**Rattus norvegicus Zinc finger, C2HC-type-containing 1B (Zc2hc1b)**

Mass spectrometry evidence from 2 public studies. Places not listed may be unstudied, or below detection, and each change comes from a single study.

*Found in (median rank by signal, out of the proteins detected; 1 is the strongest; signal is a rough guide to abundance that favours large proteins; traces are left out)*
spermatids; no. 1400 of 4200 (1 study)
spermatocytes; no. 1700 of 4300 (1 study)
testis; no. 3000 of 5600 (1 study)